**B1045B05.39-1 NADPH oxidoreductase homolog in Oryza sativa [A0A0P0XPA6]**

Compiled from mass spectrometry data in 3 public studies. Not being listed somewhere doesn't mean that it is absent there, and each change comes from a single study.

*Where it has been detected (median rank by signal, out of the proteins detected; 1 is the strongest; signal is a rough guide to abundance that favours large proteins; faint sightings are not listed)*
- leaf | #1800 of 7700 (2 studies, 1300 to 2200)
- seedling | #1700 of 4200 (1 study)
- seed | #2700 of 6000 (1 study)

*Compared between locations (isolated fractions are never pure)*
- seed vs leaf, in Oryza sativa: 2.4x lower (n=3)